**Mus musculus Abcb1a, ATP-dependent translocase ABCB1**

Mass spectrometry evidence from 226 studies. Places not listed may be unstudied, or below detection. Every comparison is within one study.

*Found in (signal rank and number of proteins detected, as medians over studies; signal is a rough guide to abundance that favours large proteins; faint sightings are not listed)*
• cerebral microvessels; rank 36 of 2300 (1 study)
• brain endothelial cells; rank 50 of 3100 (7 studies, 11 to 150)
• colon epithelial cells; rank 260 of 5800 (4 studies, 220 to 1300)
• feces (microbial community with Mus musculus); rank 79 of 500 (4 studies, 55 to 100)
• skeletal muscle endothelial cells; rank 120 of 810 (1 study)
• proximal colon; rank 340 of 5900 (1 study)
• heart endothelial cells; rank 140 of 820 (1 study)
• cecum; rank 340 of 4200 (1 study)
• intestinal epithelial cells; rank 490 of 7300 (1 study)
• circle of Willis; rank 380 of 4000 (1 study)
• colon epithelium (Mus musculus with Citrobacter rodentium); rank 500 of 6300 (1 study)
• mesangial cells; rank 400 of 3500 (1 study)
• small intestine epithelium; rank 440 of 4200 (2 studies, 230 to 650)
• distal colon; rank 560 of 6000 (1 study)
• thalamus; rank 800 of 8800 (1 study)
• lung endothelial cells; rank 260 of 900 (1 study)
• ileum; rank 550 of 3600 (2 studies, 320 to 780)
• dorsal root ganglion; rank 860 of 6600 (2 studies, 170 to 1600)
• pulmonary artery smooth muscle cells; rank 510 of 2200 (1 study)
• feces; rank 360 of 990 (1 study)
• intestinal villus; rank 390 of 1000 (1 study)
• jejunum; rank 830 of 4500 (4 studies, 410 to 1600)
• small mesenteric artery; rank 440 of 1100 (1 study)
• kidney glomerulus; rank 1300 of 8800 (1 study)
• large intestine; rank 1200 of 7300 (1 study)
• intestinal smooth muscle; rank 460 of 960 (1 study)
• intestinal organoids; rank 1000 of 4600 (3 studies, 480 to 1900)
• cortical GFP-negative cells; rank 950 of 3900 (2 studies, 600 to 1300)
• astrocytes; rank 1200 of 6200 (1 study)
• heart left ventricle; rank 1100 of 5100 (2 studies, 860 to 1400)
• intestine; rank 1300 of 6000 (4 studies, 580 to 3700)
• small intestine; rank 1300 of 6000 (2 studies, 1200 to 1400)
• intestinal crypts; rank 1100 of 3800 (2 studies, 540 to 1700)
• pancreatic cancer cells; rank 1600 of 7100 (1 study)
• muscle; rank 1100 of 3500 (1 study)
• diaphragm; rank 1800 of 6100 (1 study)
• medial prefrontal cortex; rank 1100 of 2400 (1 study)
• soleus muscle; rank 1600 of 5000 (3 studies, 1600 to 3400)
• CD4+ T cells; rank 2000 of 7100 (3 studies, 1800 to 2500)
• prefrontal cortex; rank 1900 of 5500 (2 studies, 1000 to 2700)
• sciatic nerve; rank 1900 of 5500 (4 studies, 1400 to 2400)
• cardiomyocytes; rank 2000 of 5800 (2 studies, 900 to 3100)
• cerebral cortex; rank 2300 of 6800 (7 studies, 1200 to 3300)
• olfactory bulb; rank 1500 of 2800 (1 study)
• pancreas; rank 2400 of 7400 (2 studies, 1800 to 3100)
• hippocampal graft (Homo sapiens with Mus musculus); rank 2500 of 7600 (1 study)
• retina; rank 2400 of 7300 (3 studies, 1300 to 4200)
• striatum; rank 2600 of 7800 (3 studies, 1100 to 3600)
• RIL-175 cells; rank 1300 of 1900 (1 study)
• microglia; rank 2400 of 6300 (7 studies, 570 to 3400)
• lung; rank 2400 of 6500 (12 studies, middle half 2000 to 3400)
• glomeruli; rank 3000 of 9700 (1 study)
• spinal cord macrophages; rank 2800 of 8400 (1 study)
• colon; rank 1900 of 3400 (9 studies, middle half 950 to 2100)
• kidney; rank 2400 of 5900 (12 studies, middle half 1200 to 3200)
• cortex; rank 2400 of 5400 (2 studies, 1700 to 3000)
• thoracic aorta; rank 2900 of 7900 (1 study)
• ovary; rank 2700 of 6900 (2 studies, 1200 to 4200)
• brain; rank 2500 of 5900 (24 studies, middle half 1300 to 2900)
• subcutaneous adipose tissue; rank 3100 of 8700 (1 study)
• colon (Mus musculus with Citrobacter rodentium); rank 2300 of 4700 (1 study)
• cerebellum; rank 2500 of 5700 (6 studies, 1400 to 3100)
• visceral adipose tissue; rank 3200 of 8700 (1 study)
• right atrium; rank 2500 of 5500 (2 studies, 2400 to 2600)
• lung tumor; rank 2600 of 5500 (1 study)
• left atrium; rank 2600 of 5300 (2 studies)
• natural killer cells; rank 2400 of 4600 (2 studies, 2200 to 2700)
• right ventricle; rank 2500 of 4900 (3 studies, 2000 to 3300)
• left ventricle; rank 2500 of 4900 (4 studies, 2300 to 3200)
• heart; rank 2600 of 4900 (11 studies, middle half 1800 to 3000)
• spleen; rank 3200 of 7000 (8 studies, middle half 2700 to 3900)
• hippocampus; rank 2900 of 5500 (18 studies, middle half 2400 to 3200)
• hematopoietic progenitor cells; rank 3200 of 6600 (1 study)
• nucleus accumbens; rank 2900 of 5400 (1 study)
• activated splenocytes; rank 2800 of 5000 (1 study)
• skeletal muscle; rank 2600 of 4200 (4 studies, 2100 to 5900)
• hypothalamus; rank 3300 of 6700 (4 studies, 3100 to 4100)
• glomerulus; rank 3200 of 6100 (3 studies, 1200 to 3700)
• CD8+ T cells; rank 3500 of 6600 (5 studies, 1700 to 3900)
• T cells; rank 3500 of 6500 (2 studies, 2900 to 4200)
• aorta; rank 3100 of 4800 (1 study)
• cytotoxic T cells; rank 3700 of 6800 (2 studies, 3500 to 3900)
• Hepa 1-6 cells; rank 4000 of 7800 (1 study)
• gonadal white adipocytes; rank 4000 of 7600 (1 study)
• hepatoma cells; rank 4400 of 8600 (1 study)
• Th2 cells; rank 4000 of 7100 (1 study)
• brown adipose tissue; rank 3800 of 6100 (3 studies, 2800 to 4000)
• stomach; rank 4300 of 7700 (3 studies, 3700 to 5800)
• adipose tissue; rank 4000 of 6500 (1 study)
• kidney tubules; rank 4200 of 6600 (1 study)
• cultured microglia; rank 4600 of 7000 (1 study)
• gonadal adipose tissue; rank 4400 of 6400 (1 study)
• testis; rank 5300 of 8400 (1 study)

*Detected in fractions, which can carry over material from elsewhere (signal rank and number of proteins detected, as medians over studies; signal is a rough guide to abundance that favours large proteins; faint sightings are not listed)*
• intestine, integral membranes; rank 41 of 1900 (1 study)
• brain microvessels, microvascular fragments; rank 190 of 9100 (1 study)
• mesothelial cells, membranes; rank 210 of 6000 (1 study)
• spleen, integral membranes; rank 170 of 2200 (1 study)
• lung, integral membranes; rank 210 of 2200 (1 study)
• intestinal organoids, mitochondria; rank 350 of 2700 (1 study)
• prefrontal cortex, synaptic membranes; rank 370 of 3100 (1 study)
• hippocampus, synaptic membranes; rank 380 of 2900 (1 study)
• cerebellum, synaptic membranes; rank 410 of 3000 (1 study)
• small intestinal epithelial cells, cytosol; rank 590 of 4900 (1 study)
• striatum, synaptic membranes; rank 510 of 3000 (1 study)
• heart, membranes; rank 660 of 4900 (1 study)
• lung, extracellular vesicles; rank 620 of 2600 (1 study)
• cerebral cortex, synaptoneurosomes; rank 1300 of 8600 (1 study)
• spinal cord, insoluble fraction; rank 890 of 3800 (1 study)
• dermal microvascular endothelial cells, extracellular vesicles; rank 970 of 3300 (1 study)
• lung, nuclear extract; rank 2100 of 7400 (1 study)

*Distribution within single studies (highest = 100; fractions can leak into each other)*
• mesangial cells 100, glomerular endothelial cells 1
• brain 100, kidney 41, liver 37
• kidney 100, lung 55, spleen 13
• microglia 100, cultured microglia 35, BV-2 cells 13
• brain 100, liver 63, kidney 38
• large intestine 100, small intestine 78, liver 41, brain 38, down to gonadal adipose tissue 14
• sciatic nerve 100, dorsal root ganglion 84, dorsal spinal cord 68

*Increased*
• activated vs naive — primary B cells from mouse lymph nodes — quantified only in Activated control (n=3)
• 4 weeks vs 1 week of age — brain of C57BL/6J mice — 2.1× (n=9)
• high-fat diet vs normal chow diet — interscapular brown adipose tissue of mice — 1.5× (n=4)
• C. rodentium-attached vs non-attached cells, wild-type infection at 6 dpi — EpCAM+ colonic epithelial cells sorted from distal colon of C57BL/6 mice — 1.5× (n=3)
• C. rodentium-attached vs non-attached cells, CRM12 infection at 6 dpi — EpCAM+ colonic epithelial cells sorted from distal colon of C57BL/6 mice — 1.4× (n=3)
• Usp30 knockout vs wild type, IL-2 maintained — in vitro activated cytotoxic T lymphocytes from mouse, maintained in IL-2 — 1.7× (n=4)
• Usp30 knockout vs wild type, both restimulated with anti-CD3 for 4.5 h — in vitro activated cytotoxic T lymphocytes from mouse, maintained in IL-2 — 1.6× (n=4)
• Usp30 knockout vs wild type, both restimulated with anti-CD3 for 4.5 h plus cycloheximide — in vitro activated cytotoxic T lymphocytes from mouse, maintained in IL-2 — 1.6× (n=4)
• day 3 vs day 0 of reprogramming, wild-type — mouse embryonic fibroblasts and early iPSC colonies during reprogramming with Yamanaka factors — quantified only in WT day 3 (n=3)
• day 3 vs day 0 of reprogramming, CYLD-deficient — mouse embryonic fibroblasts and early iPSC colonies during reprogramming with Yamanaka factors — 6.2× (n=3)
• Lrrc58 siRNA B vs scramble siRNA — primary hepatocytes isolated from mouse liver, cultured — 1.6× (n=5)
• Kdm5b knockout pool vs wild type — immortalized adult-derived mouse microglial (IMG) cells — 1.6× (n=3)
• differentiated enterocyte-like state (Wnt inhibition with IWP-2) vs crypt-like state (Wnt stimulation with CHIR99021) — mini-gut organoids grown from mouse Lgr5+ intestinal stem cells in Matrigel — 3.3× (n=3)
• differentiated (Wnt inhibition, IWP-2) vs crypt-like (Wnt stimulation, CHIR99021) — mini-gut organoids grown in Matrigel from mouse Lgr5+ intestinal stem cells — 3.3× (n=3)
• ischemia-reperfusion injury vs sham, both on control diet — kidney of male mice — 1.5× (n=3)
• CDAHFD vs regular chow — liver of mice — 1.6× (n=6)
• high-fat diet with ethanol in drinking water vs untreated — peptidisc membrane protein library from liver of mice — 4.5× (n=3)
• liver-specific Lonp1 knockout vs wild type — liver of mice — 2.3× (n=3)
• hepatocyte-specific Atg7 knockout vs control — cytoplasmic fraction of livers from 3-month-old C57BL/6 mice — 4.7×
• high-fat diet vs normal chow diet — liver of mice — 1.8× (n=8)
• LPS (100 ng/ml, 24 h) vs untrained — macrophages differentiated in culture from mouse Hoxb8 progenitors with M-CSF — 2× (n=4)
• poly(I:C) (10 µg/ml, 24 h) vs untrained — macrophages differentiated in culture from mouse Hoxb8 progenitors with M-CSF — 2.6× (n=4)
• tirapazamine-resistant subline (kept in 5 µM tirapazamine) vs parental line — mouse MH22a hepatoma cells — 2.6× (n=3)
• 14-week-old vs 4-week-old females — sciatic nerve of C57BL/6J mice — 2× (n=3)
• dietary restriction vs ad libitum feeding — small intestinal crypts of young mice — 2.2× (n=4)

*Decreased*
• TLR9 ligand added vs none, in Rock1 knockout B cells stimulated with anti-IgM and anti-CD40 — splenic CD23+ B cells from mice, purified and stimulated in vitro — 1.5× (n=4)
• CD3/CD28 stimulation for 48 h vs not stimulated, Foxk1 knockout — CD8+ T cells from wild-type mice — 2.1× (n=4)
• DSS colitis vs untreated — FFPE colon tissue of mice — 3.3× (n=3)
• wild-type C. rodentium-attached cells (6 dpi) vs uninfected — EpCAM+ colonic epithelial cells sorted from distal colon of C57BL/6 mice — 4.6× (n=3)
• CRM12 C. rodentium-attached cells (6 dpi) vs uninfected — EpCAM+ colonic epithelial cells sorted from distal colon of C57BL/6 mice — 3.2× (n=3)
• wild-type Citrobacter rodentium infection vs uninfected — intestinal epithelial cells isolated from the colon of mice — 2.7× (n=2)
• liver-specific Uox knockout vs control — kidney of mice with hepatocyte-specific Uox deletion and control mice — 1.9× (n=6)
• Slc6a6 (TauT) knockout vs wild type — Lin-negative leukemia stem cells sorted from spleens of leukemic mice — 2× (n=5)

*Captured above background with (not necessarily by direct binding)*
• FLAG-Egr1-uORF pull-down vs NIF control pull-down, without cLTP — anti-FLAG pull-downs from cultured mouse primary neurons — quantified only in uORF basal (n=3)
• FLAG-Egr1-uORF pull-down vs NIF control pull-down, with 1 h cLTP — anti-FLAG pull-downs from cultured mouse primary neurons — quantified only in uORF cLTP (n=3)

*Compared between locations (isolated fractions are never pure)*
• brain capillary fraction vs whole brain lysate — Mus musculus — 22× higher (n=4)
• isolated brain endothelial cells vs full brain tissue — Mus musculus — 70× higher (n=4)
• GFP-positive interneurons vs GFP-negative cells, both from sham mice — Mus musculus — 9.1× lower (n=6)
• GFP-positive interneurons vs GFP-negative cells, both sham — Mus musculus — quantified only in GFP- sham (n=6)
• crypt region (Paneth cell-enriched) vs villi — laser-capture microdissected regions of mouse small intestine — 3.1× lower (n=3)
• kidney vs brain — Mus musculus — 2.5× lower (n=2)
• kidney vs brain — Mus musculus — 2.7× lower (n=2)
• kidney vs liver, ZT7 — Mus musculus nuclear extract — 2.1× lower (n=3)
• Lgr5-high cells vs Lgr5-low cells — Mus musculus — 1.6× lower (n=12)
• liver vs brain — Mus musculus — 2.7× lower (n=2)
• liver vs brain — Mus musculus — 1.6× lower (n=2)
• lung vs kidney — Mus musculus — 2.1× lower (n=3)
• lung vs liver, ZT7 — Mus musculus nuclear extract — 3.2× higher (n=3)
• lung vs liver, ZT10 — Mus musculus nuclear extract — 3.1× higher (n=3)
• mesangial cells vs endothelial cells — Mus musculus — 110× higher (n=5)
• pDC vs cDC2 — Mus musculus — 5.1× lower (n=4)
• epithelial cell-enriched fraction vs whole jejunum tissue — Mus musculus — 2.1× higher (n=9)
• TIS vs parental cell lysate — Mus musculus T-cell blasts — quantified only in CD8 TIS (n=3)